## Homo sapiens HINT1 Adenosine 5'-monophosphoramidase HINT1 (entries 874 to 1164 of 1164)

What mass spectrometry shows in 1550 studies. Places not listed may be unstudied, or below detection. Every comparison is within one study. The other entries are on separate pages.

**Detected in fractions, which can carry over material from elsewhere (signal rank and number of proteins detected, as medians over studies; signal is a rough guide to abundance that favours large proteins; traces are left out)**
- neuroblastoma xenograft, plasma membrane; no. 130 of 4300 (1 study)
- LS1034 cells, culture medium; no. 170 of 5700 (1 study)
- MDA-MB-231 cells, cytosol; no. 150 of 4200 (1 study)
- NGP cells, plasma membrane; no. 170 of 5500 (1 study)
- brain, total lysate; no. 83 of 1100 (1 study)
- liver, S9 fraction; no. 74 of 850 (1 study)
- iPSC-derived motor neurons, synaptosomes; no. 150 of 3300 (1 study)
- frontal cortex, high-speed pellet; no. 96 of 1100 (1 study)
- MEG-01 cells, secretome; no. 150 of 2300 (1 study)
- iPSC-derived astrocytes, extracellular vesicles; no. 200 of 3600 (1 study)
- IMR-90 cells, soluble fraction; no. 280 of 7100 (1 study)
- pancreatic ductal adenocarcinoma cells, secretome; no. 190 of 3100 (1 study)
- MDA-MB-231 cells, sheddome supernatant; no. 160 of 2100 (1 study)
- apoptotic bodies, extracellular vesicles; no. 170 of 2200 (1 study)
- HEK293F cells, cytosol; no. 200 of 2900 (1 study)
- NBL-S cells, plasma membrane; no. 260 of 4800 (1 study)
- iPSC-derived astrocytes, extracellular vesicles (Homo sapiens with JC polyomavirus); no. 230 of 3600 (1 study)
- HEK293 cells, soluble fraction; no. 260 of 4300 (1 study)
- HepaRG cells, culture medium; no. 100 of 640 (1 study)
- BLaER1 cells, chromatin; no. 280 of 4800 (1 study)
- HEK293 cells, culture medium; no. 200 of 2500 (1 study)
- breast cancer cell lines, culture medium; no. 160 of 1500 (1 study)
- naive pluripotent stem cells, chromatin; no. 310 of 5600 (1 study)
- HUVEC, extracellular matrix deposit; no. 180 of 1700 (1 study)
- tumoroids, culture medium; no. 120 of 760 (1 study)
- primary hepatocytes, culture medium; no. 130 of 870 (1 study)
- HEK293F cells, cytoplasm; no. 340 of 5700 (1 study)
- MIA PaCa-2 cells, culture medium; no. 230 of 2600 (2 studies, 140 to 330)
- SW480 cells, culture medium; no. 290 of 3700 (2 studies, 240 to 350)
- frontal cortex, aggregate-depleted supernatant; no. 200 of 1500 (1 study)
- THP-1 macrophages, culture medium; no. 110 of 430 (1 study)
- retina, lysis buffer extract; no. 350 of 4400 (1 study)
- MIA PaCa-2 cells, soluble fraction; no. 240 of 2000 (1 study)
- fetal cortex cerebroids, cellular CHAPS-soluble fraction; no. 290 of 2700 (1 study)
- MDA-MB-231 cells, culture medium; no. 250 of 2000 (3 studies, 110 to 890)
- vascular smooth muscle cells, extracellular vesicles; no. 350 of 3900 (1 study)
- HBEC3-KT cells, culture medium; no. 120 of 460 (1 study)
- 16HBE14o- cells, microvesicles; no. 350 of 3800 (1 study)
- NB-EBC1 cells, plasma membrane; no. 410 of 5000 (1 study)
- MCF10A cells, extracellular vesicles; no. 270 of 2100 (1 study)
- HCT116 cells, cytoplasm; no. 340 of 3200 (1 study)
- C-33 A cells, cytoplasm; no. 300 of 2300 (1 study)
- foreskin fibroblasts, cytoplasm; no. 500 of 5900 (1 study)
- MDA-MB-231 cells, extracellular vesicles; no. 300 of 2100 (2 studies, 230 to 380)
- HD-MB03 cells, nucleus; no. 310 of 2200 (1 study)
- JEG-3 cells, extracellular vesicles; no. 270 of 1600 (1 study)
- HCC4011 cells, culture medium; no. 200 of 850 (1 study)
- U2OS cells, nucleus; no. 380 of 3100 (1 study)
- SiHa cells, cytoplasm; no. 320 of 2200 (1 study)
- NLF cells, plasma membrane; no. 460 of 4300 (1 study)
- pancreatic cancer cell lines, culture medium; no. 300 of 1800 (1 study)
- HCT116 cells, culture medium; no. 350 of 2400 (2 studies, 200 to 490)
- Caco-2 cells, culture medium; no. 320 of 2100 (2 studies, 110 to 540)
- iPSC-derived astrocytes, culture medium; no. 400 of 3100 (1 study)
- hippocampus, RIPA buffer extract; no. 480 of 4200 (1 study)
- H3255 cells, culture medium; no. 220 of 840 (1 study)
- pancreatic cancer cell lines, cell surface; no. 460 of 3600 (1 study)
- LoVo cells, culture medium; no. 350 of 2100 (1 study)
- T-47D cells, extracellular vesicles; no. 200 of 690 (1 study)
- liver, RIPA-soluble fraction; no. 370 of 2200 (1 study)
- N/TERT keratinocytes, culture medium; no. 220 of 740 (1 study)
- SH-SY5Y cells, plasma membrane; no. 550 of 4600 (1 study)
- retina, extracellular vesicles; no. 290 of 1300 (1 study)
- 16HBE14o- cells, microvesicles (Homo sapiens with Mycobacteroides abscessus); no. 550 of 4500 (1 study)
- frontal cortex, sarkosyl-insoluble fraction; no. 310 of 1400 (2 studies, 180 to 450)
- HEK293 cells, extracellular vesicles; no. 230 of 770 (1 study)
- PANC-1 cells, culture medium; no. 440 of 2800 (1 study)
- HNSCC cell lines, culture medium; no. 460 of 3000 (1 study)
- brain microvascular endothelial cells, culture medium; no. 340 of 1700 (1 study)
- HCC4006 cells, culture medium; no. 250 of 850 (1 study)
- SU-DHL-5 cells, chromatin; no. 500 of 3400 (1 study)
- LAPC-4 cells, extracellular vesicles; no. 650 of 5600 (1 study)
- Expi293F cells, extracellular vesicles; no. 460 of 2900 (1 study)
- Kelly cells, plasma membrane; no. 500 of 3400 (1 study)
- skin, cellular extract; no. 340 of 1500 (1 study)
- iPSC-derived cortical neurons, insoluble fraction; no. 500 of 3200 (1 study)
- myotubes, culture medium; no. 440 of 2500 (1 study)
- spinal cord, synaptoneurosomes; no. 680 of 5500 (1 study)
- MDA-MB-231 cells, membranes; no. 600 of 4300 (1 study)
- retina, RIPA buffer extract; no. 630 of 4600 (1 study)
- IMR-5 cells, plasma membrane; no. 640 of 4500 (1 study)
- JEG-3 cells, extracellular vesicles (Homo sapiens with Zika virus); no. 380 of 1600 (1 study)
- colorectal cancer organoids, culture medium; no. 590 of 3700 (1 study)
- MDS-L cells, nucleus; no. 490 of 2400 (1 study)
- engineered vascular tissue, ECM-enriched extract (guanidine); no. 880 of 7800 (1 study)
- aorta, whole extract; no. 350 of 1200 (1 study)
- HEK293 cells, nucleoplasm; no. 610 of 3700 (2 studies, 320 to 900)
- WI-26 fibroblasts, culture medium; no. 450 of 2000 (1 study)
- Jurkat cells, extracellular vesicles; no. 660 of 4100 (2 studies, 280 to 1000)
- SK-N-BE(2)-C cells, plasma membrane; no. 720 of 4900 (1 study)
- angular gyrus, Sarkosyl-soluble fraction; no. 670 of 4000 (1 study)
- K562 cells, NP-40-soluble fraction; no. 780 of 5400 (1 study)
- RL95-2 cells, extracellular vesicles; no. 410 of 1400 (1 study)
- BxPC-3 cells, culture medium; no. 540 of 2600 (1 study)
- COLO 205 cells, culture medium; no. 510 of 2200 (1 study)
- ARPE-19 cells, extracellular vesicles; no. 450 of 1700 (1 study)
- HT-29 cells, culture medium; no. 510 of 2200 (1 study)
- glioblastoma cells, culture medium; no. 530 of 2300 (2 studies, 490 to 580)
- HT-29 cells, extracellular vesicles; no. 540 of 2300 (1 study)
- AGS cells, extracellular vesicles (Homo sapiens with Helicobacter pylori); no. 450 of 1600 (1 study)
- brain microvascular endothelial cells, extracellular vesicles; no. 530 of 2200 (2 studies, 340 to 720)
- LoVo cells, extracellular vesicles; no. 510 of 2000 (1 study)
- dental pulp stem cells, culture medium; no. 560 of 2300 (1 study)
- aorta, heparin cation exchange peak; no. 500 of 1900 (1 study)
- KG-1a cells, SMA-resistant membranes; no. 600 of 2700 (1 study)
- kidney organoids, extracellular matrix; no. 700 of 3500 (1 study)
- kidney organoids, cellular fraction; no. 790 of 4100 (1 study)
- KE-37 cells, centrosomes; no. 710 of 3000 (1 study)
- U937 cells, culture medium; no. 620 of 2100 (1 study)
- fibroblasts, cytosol; no. 1100 of 6100 (1 study)
- BEAS-2B cells, cytoplasm; no. 860 of 3800 (1 study)
- virions (Human betaherpesvirus 5 with Homo sapiens); no. 740 of 2800 (1 study)
- U2OS cells, mitochondria-enriched membranes; no. 900 of 3900 (1 study)
- fibroblasts, cytosol (Homo sapiens with Murine respirovirus); no. 1100 of 5900 (1 study)
- HEK293 cells, mitochondria; no. 860 of 3400 (3 studies, 630 to 1200)
- HCT116 cells, nucleus; no. 880 of 3500 (1 study)
- nasal epithelial cells, mucus; no. 940 of 4000 (1 study)
- HUVEC, culture medium; no. 860 of 3100 (1 study)
- engineered vascular tissue, soluble extract; no. 1400 of 8100 (1 study)
- white matter, extracellular vesicles; no. 920 of 3500 (1 study)
- L363 cells, cell surface; no. 850 of 3000 (1 study)
- ASC52telo cells, extracellular vesicles; no. 960 of 3700 (1 study)
- fetal cortex cerebroids, soluble ECM fraction; no. 840 of 2800 (1 study)
- liver, low-speed pellet; no. 960 of 3600 (1 study)
- bronchial epithelial cells, mucus; no. 1000 of 4000 (1 study)
- angular gyrus, sarkosyl-insoluble fraction; no. 1000 of 4000 (1 study)

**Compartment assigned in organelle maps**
- cytosol; U2OS cells, Flp-In 293 cells, HFFF2 cells, HEK293 cells, SGBS adipocytes, SGBS preadipocytes, THP-1 cells, iNeurons, HaCaT cells, A549 cells
- cytoplasm; MRC-5 cells, fibroblasts, liver

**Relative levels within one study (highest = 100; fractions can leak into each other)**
- haematopoietic and lymphoid cancer cell lines 100, autonomic ganglia cancer cell lines 50, urinary tract cancer cells 47, kidney cancer cell lines 47, down to biliary tract cancer cell lines 23
- cortical neurons 100, neural progenitor cells 40, induced pluripotent stem cells 24
- ME-1 cells 100, Kasumi-1 cells 89, PLB-985 cells 75, RS4;11 cells 74, down to OCI-AML3 cells 17
- SK-MEL-1 cells 100, A375 cells 91, SK-MEL-3 cells 90, SH-4 cells 77, down to RPMI-7951 cells 37
- COR-L24 cells 100, TT cells 51, SU.86.86 cells 15, KYSE-270 cells 11
- MKN cells 100, NUGC cells 32
- adipocytes 100, white adipose tissue 47, stromal vascular fraction 36
- RPE1 cells 100, U2OS cells 68, HCT116 cells 45, HEK293T cells 33
- SNU-387 cells 100, HuH-1 cells 57, Hep3B cells 46, Huh7 cells 41, down to HLF cells 22
- K562 cells 100, SK-MEL-2 cells 94, Jurkat cells 89, NCI-H1975 cells 86, down to A431 cells 42
- AsPC-1 cells 100, Panc 10.05 cells 70, HPAC cells 69, SW1990 cells 56, down to PANC-1 cells 42
- SNU-387 cells 100, HuH-1 cells 58, Hep3B cells 47, Huh7 cells 41, down to HLF cells 22
- GIN28 cells membranes 100, GIN8 cells membranes 92, astrocytes membranes 52, GIN31 cells membranes 45
- OVSAHO cells 100, CaOV3 cells 47, SK-OV-3 cells 45, ES-2 cells 37, down to NIH:OVCAR-3 cells 19
- fractions of neural stem cells: cytosol 100, whole 71, nucleus 33
- fractions of HEK293T cells: whole 100, microsomes 68, REEP5-positive ER membrane vesicles 42
- fractions of aorta: whole extract 100, heparin cation exchange peak 32, anion exchange late peak 11
- fractions of MDA-MB-231 cells: blebbisomes 100, motile vesicles 85, large extracellular vesicles 45, small extracellular vesicles 42

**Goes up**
- PeS-9 (4 µM, 48 h) vs DMSO vehicle — human 22Rv1 prostate cancer cells — 1.6-fold (n=3)
- gemcitabine (20 nM, 24 h) vs untreated — human A375 melanoma cells — 1.9-fold (n=3)
- vemurafenib (24 h) vs untreated — human A375 melanoma cells — 2.3-fold (n=3)
- 3D culture vs 2D adherent culture, control shGFP cells — human A673 Ewing sarcoma cells — 1.4-fold (n=3)
- SARS-CoV-2 infection vs mock — primary human brain astrocytes cultured from healthy cortical tissue — 1.3-fold (n=3)
- SARS-CoV-2 infection (24 h) vs mock — human Calu-3 cells — 2.2-fold (n=3)
- hESC-macrophage engraftment vs no macrophages, day 3 — engineered cardiac microtissues from human embryonic stem cell-derived cardiomyocytes and fibroblasts — 1.7-fold (n=7)
- day 70 vs day 0 of differentiation — human cerebral organoids derived from stem cells — 1.4-fold (n=4)
- day 120 vs day 0 of differentiation — human cerebral organoids derived from stem cells — 1.6-fold (n=4)
- subarachnoid hemorrhage vs control — cerebrospinal fluid from human patients — 1.8-fold (n=4)
- neurons vs neural progenitor cells — cortical neurons differentiated from human induced pluripotent stem cells vs neural progenitor cells differentiated from human induced pluripotent stem cells — 2.3-fold (n=6)
- cortical organoids (IDMA medium) vs undifferentiated iPSCs — 10-week cortical organoids differentiated from human induced pluripotent stem cells vs human induced pluripotent stem cells (UCLiOO017-A-1 line) — 3.9-fold (n=3)
- cortical organoids (BrainPhys medium) vs undifferentiated iPSCs — 10-week cortical organoids differentiated from human induced pluripotent stem cells vs human induced pluripotent stem cells (UCLiOO017-A-1 line) — 4.9-fold (n=3)
- gefitinib-resistant HCC827/GR vs parental HCC827 — human HCC827 lung adenocarcinoma cells — 2.2-fold (n=3)
- formalin fixation vs fresh-frozen, 120 min heat incubation — human HEK293 cells — 8.6-fold (n=4)
- POMGNT1 knockout vs wild type — human HEK293T cells — 3.5-fold (n=5)
- TSPAN2 overexpression vs CD63 overexpression — extracellular vesicles from human HEK-293T cells — 1.6-fold (n=3)
- 15 µM BI8626 (24 h) vs DMSO vehicle — human HEK293T cells — 1.7-fold (n=4)
- 5 µM tebufenpyrad (24 h) vs DMSO solvent control — culture medium of differentiated human HepaRG cells — 5.7-fold (n=3)
- 10 µM tebufenpyrad (24 h) vs DMSO solvent control — culture medium of differentiated human HepaRG cells — 3.9-fold (n=3)
- HNF4A DNA-binding domain deletion vs wild type, at day 16 — immature hepatocytes (day 16 of differentiation) derived from human embryonic stem cells — 1.8-fold (n=4)
- PSTK knockout vs wild type — human HT-1080 cells — 1.5-fold (n=5)
- PSTK knockout vs wild type, both treated with BSO — human HT-1080 cells — 1.9-fold (n=5)
- 5 uM alpha-amanitin (24 h) vs DMSO control — secretome (conditioned medium) of human Huh-7 cells — 1.7-fold (n=2)
- replicative senescent vs proliferative — NP-40-insoluble fraction of human IMR90 lung fibroblasts — 1.5-fold (n=4)
- Inflachromene (5 days) vs untreated — proliferative early-passage human IMR90 lung fibroblasts — 2.5-fold (n=3)
- day 8 vs day 0 of neuronal differentiation — H9 human embryonic stem cells differentiating into induced neurons by NGN2 induction — 1.3-fold (n=2)
- day 10 vs day 0 of neuronal differentiation — H9 human embryonic stem cells differentiating into induced neurons by NGN2 induction — 1.4-fold (n=2)
- day 12 vs day 0 of neuronal differentiation — H9 human embryonic stem cells differentiating into induced neurons by NGN2 induction — 1.3-fold (n=2)
- ATG12 knockout vs wild type — day-12 induced neurons derived from human H9 embryonic stem cells — 2.4-fold (n=3)
- 9 days of differentiation vs undifferentiated iPSCs — human iPSC-derived NGN2-induced glial-free excitatory neurons (igNeurons) differentiated from iPSCs — 1.6-fold (n=3)
- day 40 neurons vs undifferentiated iPSCs — human iPSC-derived NGN2-induced glial-free excitatory neurons (igNeurons) differentiated from iPSCs — 2.2-fold (n=3)
- day 7 of neuronal induction vs undifferentiated iPSCs — human iPSC-derived cells carrying doxycycline-inducible NGN2, cultured feeder-free — 1.7-fold (n=3)
- day 14 of neuronal induction vs undifferentiated iPSCs — human iPSC-derived cells carrying doxycycline-inducible NGN2, cultured feeder-free — 1.6-fold (n=3)
- pro-fibrotic conditions (no bFGF, higher seeding density) vs control (bFGF) — decellularized extracellular matrix deposited by iPSC-derived cardiac fibroblasts — 2.4-fold (n=3)
- day 17 of differentiation vs day 0 — human induced pluripotent stem cells differentiated into keratinocytes in culture — 1.6-fold (n=5)
- day 10 of neuronal differentiation vs undifferentiated iPSCs — human KOLF2.1J iPSCs differentiated into neurons in culture — 5.7-fold (n=5)
- day 14 of neuronal differentiation vs undifferentiated iPSCs — human KOLF2.1J iPSCs differentiated into neurons in culture — 8.6-fold (n=5)
- day 21 of neuronal differentiation vs undifferentiated iPSCs — human KOLF2.1J iPSCs differentiated into neurons in culture — 6.8-fold (n=5)
- day 28 of neuronal differentiation vs undifferentiated iPSCs — human KOLF2.1J iPSCs differentiated into neurons in culture — 5.9-fold (n=5)
- day 1 vs day 0 of doxycycline-induced NGN3 differentiation — human NGN3-inducible iPSC-derived neurons (NGN3m line) differentiated in culture — 2-fold (n=3)
- day 3 vs day 0 of doxycycline-induced NGN3 differentiation — human NGN3-inducible iPSC-derived neurons (NGN3m line) differentiated in culture — 1.8-fold (n=3)
- apical-out suspension culture vs Matrigel culture, both in differentiation medium for 6 days — human jejunal enteroids derived from adult stem cells — 2.1-fold (n=4)
- hepatocellular carcinoma vs intrahepatic cholangiocarcinoma on normal liver — fresh-frozen tumour tissue from patients with liver or bile duct cancers — 1.8-fold (n=6)
- 10 nM R1881 vs ethanol vehicle — human LNCaP cells grown in charcoal-stripped serum medium — 1.6-fold (n=3)
- day 15 of differentiation vs day 0, wild type — human LUHMES cells differentiated towards neurons in culture — 1.6-fold (n=3)
- IFNγ (250 U/ml, 48 h) vs untreated — human MD55A3 melanoma cells — 1.9-fold (n=2)
- palbociclib (7 days) vs DMSO — serum-free culture medium of human MDA-MB-231 breast cancer cells — 1.4-fold (n=3)
- formalin-fixed paraffin-embedded vs fresh frozen preservation — WHO grade I meningioma tumour tissue from patients — 2.2-fold (n=8)
- PMA (96 h) vs untreated — human MO3.13 oligodendroglial cell line — 1.6-fold (n=3)
- differentiation time point 10 vs time point 1 — human iPSC-derived patterned motor neurons — 2.6-fold (n=2)
- IGF1 supplementation vs none, day 5 of differentiation — primary human myotubes differentiated in culture from skeletal muscle myoblasts in serum-free medium — 1.8-fold (n=4)
- IGF1 supplementation vs none, day 8 of differentiation — primary human myotubes differentiated in culture from skeletal muscle myoblasts in serum-free medium — 2-fold (n=4)
- IGF1 supplementation vs none, day 9 of differentiation — primary human myotubes differentiated in culture from skeletal muscle myoblasts in serum-free medium — 1.9-fold (n=4)
- IGF1 supplementation vs none, day 10 of differentiation — primary human myotubes differentiated in culture from skeletal muscle myoblasts in serum-free medium — 1.7-fold (n=4)
- day 21 neural stem cells vs day 0 iPSCs — 3D neural stem cell spheroids derived from human SBAD2 iPSCs by neural induction vs human SBAD2 induced pluripotent stem cells — 1.7-fold (n=5)
- olaparib plus abiraterone (24 h) vs untreated — patient-derived organoids from metastatic prostate cancer (line B110L) — 1.8-fold (n=2)
- leiomyosarcoma vs undifferentiated pleomorphic sarcoma — formalin-fixed paraffin-embedded soft tissue sarcoma tumours from patients — 1.9-fold (n=10)
- periprosthetic joint infection vs non-infectious arthroplasty failure — sonicate fluid from arthroplasty components removed at revision surgery from people — 1.7-fold (n=24)
- early-onset Alzheimer's disease vs age-matched cognitively unimpaired younger controls — post-mortem middle temporal lobe grey matter from human donors — 2.7-fold (n=11)
- late-onset Alzheimer's disease vs age-matched cognitively unimpaired older controls — post-mortem middle temporal lobe grey matter from human donors — 1.9-fold (n=31)
- TNF plus cycloheximide (4 h) vs before treatment — culture supernatant of human THP-1 cells — 4.3-fold (n=4)
- TNF plus cycloheximide (24 h) vs before treatment — culture supernatant of human THP-1 cells — 4.7-fold (n=4)
- reconditioning with whole blood vs decellularized — tissue-engineered human veins — 5-fold (n=15)

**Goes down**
- 22Rv1 prostate cancer cells vs benign RWPE-1 cells, both in MEM — human 22Rv1 prostate cancer cells vs human RWPE-1 benign prostate epithelial cells — 1.8-fold (n=3)
- dBET6-resistant vs parental — human A1847 ovarian cancer cells — 2-fold (n=4)
- thalidomide-degrader-resistant vs parental — human A1847 ovarian cancer cells — 3.1-fold (n=4)
- STM METTL3 inhibitor vs DMSO — cultured human cells — 1.4-fold (n=4)
- 14 days of differentiation (PBS) vs undifferentiated — human neural stem cells differentiated in culture for 14 days vs human neural stem cells in culture — 1.7-fold (n=3)
- 60 days of differentiation vs undifferentiated stem cells — human neocortex-derived neuroepithelial stem cell cultures — 1.6-fold (n=3)
- 120 days of differentiation vs undifferentiated stem cells — human neocortex-derived neuroepithelial stem cell cultures — 1.7-fold (n=2)
- toxic epidermal necrolysis vs healthy skin — pan-cytokeratin-positive keratinocytes laser-microdissected from FFPE skin biopsies of people — 1.7-fold (n=5)
- MG132 vs DMSO in complete medium — human HEK293T cells — 1.5-fold (n=4)
- 14 days on 3D PDMS scaffolds vs day 0 — CD34-positive hematopoietic stem cells from mobilized peripheral blood of healthy donors, expanded in vitro — 1.5-fold (n=4)
- two weeks vs one week in culture, untreated — 3D spheroids of primary human hepatocytes — 2.1-fold (n=3)
- HCMV infection (72 h) vs mock, in ZAP knockout cells — human HFF-1 foreskin fibroblasts — 1.5-fold (n=4)
- MG132 (from 2 h after infection) vs no MG132, in vaccinia virus infection at 12 h — human HFFF-TERT fibroblasts — 1.5-fold (n=3)
- miR-940 overexpression vs control pre-miR transfection — human HT-1080 fibrosarcoma cells — 2-fold (n=4)
- aneurysm tissue without thrombus vs control aorta — infrarenal abdominal aorta tissue from human adults — 1.8-fold (n=5)
- day 5 vs day 3 of doxycycline-induced NGN3 differentiation — human NGN3-inducible iPSC-derived neurons (NGN3m line) differentiated in culture — 1.6-fold (n=3)
- day 7 of differentiation vs day 0 iPSCs — human Ff-I01 iPSCs differentiated into hepatocyte-like cells in 2D culture — 1.8-fold (n=3)
- day 9 of differentiation vs day 0 iPSCs — human Ff-I01 iPSCs differentiated into hepatocyte-like cells in 2D culture — 1.6-fold (n=3)
- day 11 of differentiation vs day 0 iPSCs — human Ff-I01 iPSCs differentiated into hepatocyte-like cells in 2D culture — 2.2-fold (n=3)
- day 13 of differentiation vs day 0 iPSCs — human Ff-I01 iPSCs differentiated into hepatocyte-like cells in 2D culture — 2.1-fold (n=3)
- day 17 of differentiation vs day 0 iPSCs — human Ff-I01 iPSCs differentiated into hepatocyte-like cells in 2D culture — 3-fold (n=2)
- PMA vs untreated, in SNORD91A-inactivated cells — human K562 cells with SNORD91A gene inactivated — 1.7-fold (n=4)
- imatinib-resistant ImR vs parental K562, both drug-free — human K562 chronic myeloid leukemia cells and their imatinib-resistant derivative ImR — 2-fold (n=4)
- differentiation day 1 (24 h) vs proliferating myoblasts (day -1) — immortalized human KM155C25 skeletal muscle satellite cells — 1.5-fold (n=3)
- differentiation day 3 (72 h) vs proliferating myoblasts (day -1) — immortalized human KM155C25 skeletal muscle satellite cells — 2.2-fold (n=3)
- differentiation day 4 (96 h) vs proliferating myoblasts (day -1) — immortalized human KM155C25 skeletal muscle satellite cells — 2.1-fold (n=3)
- severe alcohol-related hepatitis vs healthy liver — RIPA-soluble protein fraction of human liver tissue — 2.2-fold (n=11)
- severe alcohol-related hepatitis vs alcohol-related cirrhosis — RIPA-insoluble protein fraction of human liver tissue — 2.6-fold (n=11)
- MALAT1 knockdown vs negative control — human LM3 hepatocellular carcinoma cells — 1.6-fold (n=3)
- co-culture with neural progenitor cells vs spheroids alone — human MCF-7 breast cancer cells FACS-sorted from 3D spheroids — 2.2-fold (n=4)
- long-term estrogen deprivation vs parental regular medium — human MCF7 breast cancer cells — 1.5-fold (n=3)
- KANSL2 overexpression vs empty-vector control — human NCI-H929 multiple myeloma cells — 1.8-fold (n=4)
- day 59 duct-like organoids vs day 13 pancreatic progenitors — pancreatic cells differentiated in vitro from human embryonic stem cell line HUES8 — 1.4-fold (n=3)
- 500 nM brequinar (7 days) vs DMSO — human PaTu-8902 pancreatic cancer cells — 1.3-fold (n=3)
- 500 nM brequinar (24 h) vs DMSO — human PaTu-8988T pancreatic cancer cells — 1.3-fold (n=3)
- PC3 prostate cancer cells vs benign RWPE-1 cells, both in MEM — human PC3 prostate cancer cells vs human RWPE-1 benign prostate epithelial cells — 2.7-fold (n=3)
- HFrEF with right ventricular dysfunction vs non-failing donor hearts — right ventricular myocardium of human hearts — 1.5-fold (n=10)
- 6 months after non-surgical periodontal treatment vs before treatment — saliva of adults with stage III grade C periodontitis — 2.5-fold (n=10)
- retinoic acid in 10% FBS for 6 days vs undifferentiated — human SH-SY5Y neuroblastoma cells — 1.7-fold (n=3)
- retinoic acid then retinoic acid plus TPA in 10% FBS for 6 days vs undifferentiated — human SH-SY5Y neuroblastoma cells — 1.6-fold (n=3)
- 2 days after wounding vs 1 day after wounding — full-thickness skin biopsies from leg wounds of healthy older adults — 1.9-fold (n=14)
- 7 days after wounding vs 1 day after wounding — full-thickness skin biopsies from leg wounds of healthy older adults — 1.3-fold (n=14)
- abrocitinib 4 weeks vs before treatment, lesional skin — skin tape strips from adults with moderate-to-severe atopic dermatitis, abrocitinib arm — 1.7-fold (n=11)
- SW620 vs SW480 cells — human SW620 colorectal adenocarcinoma cells vs human SW480 colorectal adenocarcinoma cells — 1.4-fold (n=3)
- TA shRNA knockdown vs no knockdown, both with doxycycline for 9 days — human WaGa Merkel cell carcinoma cells — 1.5-fold (n=3)

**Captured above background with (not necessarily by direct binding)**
- FLAG-AK2 pull-down vs empty vector pull-down, both SDA crosslinked in cells — anti-FLAG pull-downs from human 293 cells transfected with FLAG-AK2 vs anti-FLAG pull-downs from human 293 cells transfected with empty vector — 3.5-fold (n=3)
- HA-SARS-CoV ORF3b pull-down vs control pull-down — anti-HA pull-downs from human A549 cells expressing HA-tagged viral proteins — quantified only in SARS ORF3b (n=4)
- extracellular vesicles vs conditioned medium — extracellular vesicles from primary human adipose-derived stem/stromal cells cultured in serum-free medium vs conditioned medium of primary human adipose-derived stem/stromal cells cultured in serum-free medium — quantified only in ASC vesicles (n=3)
- 6psHA pull-down vs biotin alone — pull-downs with NeutrAvidin beads from lysates of human bone marrow stromal cells — quantified only in 6psHA (n=5)
- RPN11-tag pull-down vs untagged wild-type control, both crosslinked — streptavidin pull-downs from human HCT116 cells — 2.8-fold (n=2)
- PP1alpha pull-down vs GFP alone — Strep-Tactin pull-downs from human HEK293 Flp-In T-REx cells stably expressing Strep-HA tagged bait proteins — 4.3-fold (n=3)
- NUDT5-3xFlag pull-down vs untagged control pull-down — anti-FLAG pull-downs from human HEK293T cells — 2.4-fold (n=3, technical repeats)
- surface-biotinylated capture vs control capture, hypoxia — streptavidin pull-downs from patient-derived glioblastoma culture U3017MG — 6.5-fold (n=3)
- endocytosed biotinylated capture vs control capture, hypoxia — streptavidin pull-downs from patient-derived glioblastoma culture U3017MG — 5.1-fold (n=3)
- TurboID-TAp53β pull-down vs TurboID alone — streptavidin pull-downs from human U2OS Flp-In T-REx cells expressing TurboID fusions, induced with tetracycline for 24 h — quantified only in TAp53β (n=3)

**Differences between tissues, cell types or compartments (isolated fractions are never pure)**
- primary adipocytes vs stromal vascular fraction — Homo sapiens — 2.4-fold higher (n=7)
- anion exchange late peak vs protein extract — guanidine-HCl extracts of thoracic aortic aneurysm tissue from patients — 8-fold lower (n=3)
- anion exchange early peak vs protein extract — guanidine-HCl extracts of thoracic aortic aneurysm tissue from patients — 3.1-fold lower (n=3)
- heparin cation exchange peak vs protein extract — guanidine-HCl extracts of thoracic aortic aneurysm tissue from patients — 3.2-fold lower (n=4)
- density fraction 4 (endo-lysosomal-enriched EVs) vs fraction 1 (plasma membrane-enriched EVs) — extracellular vesicles isolated by density gradient from postmortem brain tissue of individuals with Alzheimer's disease — 3.3-fold lower (n=8)
- density fraction 7 (mitochondria-enriched EVs) vs fraction 4 (endo-lysosomal-enriched EVs) — extracellular vesicles isolated by density gradient from postmortem brain tissue of individuals with Alzheimer's disease — 3.3-fold lower (n=8)
- density fraction 8 vs fraction 1 — extracellular vesicles isolated by density gradient from postmortem brain tissue of individuals with Alzheimer's disease — 10-fold lower (n=5)
- nucleus vs cytosol, resting cells — Homo sapiens CD4+ T cells — 4.7-fold lower (n=3)
- membrane/organelle fraction vs cytosol, resting cells — Homo sapiens CD4+ T cells — 3.3-fold lower (n=3)
- isolated cerebral vessels vs bulk cortical tissue — cortical brain tissue of healthy adult humans — 19-fold lower (n=4)
- nucleus vs cytoplasm in mock-infected cells — Homo sapiens cultured cells — 22-fold lower (n=4)
- fibroblasts vs embryonic stem cells — Homo sapiens — 3-fold lower (n=3)
- fibroblastic foci vs IPF alveoli — laser-capture microdissected formalin-fixed lung tissue from humans — 2.7-fold higher (n=12)
- nuclear vs cytoplasmic fraction, mock-infected — Homo sapiens foreskin fibroblasts — 10-fold lower (n=3)
- nuclear fraction vs cytoplasmic fraction — Homo sapiens HEK293F cells — 13-fold lower (n=4)
- hepatic stellate cells vs hepatocytes — Homo sapiens — 3.2-fold lower (n=3)
- KURAMOCHI vs OVSAHO cells — Homo sapiens — 3.5-fold lower (n=6)
- KURAMOCHI vs CAOV3 cells — Homo sapiens — 1.6-fold lower (n=6)
- liver sinusoidal endothelial cells vs hepatocytes — Homo sapiens — 2.8-fold lower (n=3)
- MoVes vs small EVs — extracellular vesicles from human MDA-MB-231 breast cancer cells — 1.9-fold higher (n=3)
- nucleus vs whole cell input — human neural stem cells — 2.1-fold lower (n=4)
- nucleus vs cytosol — human neural stem cells — 2.9-fold lower (n=4)
- hSYN1::dTomato+ neurons vs SOX2::EGFP+ progenitors at day 90 — Homo sapiens — 1.3-fold higher (n=3)
- PC3 vs 22RV1 cells, both vehicle controls in full medium — Homo sapiens — 2-fold lower (n=2)
- red blood cells vs dermal interstitial fluid — Homo sapiens — 3-fold higher (n=5)
- SCC-25 cells vs HSC-6 cells — Homo sapiens — 2.1-fold lower (n=3)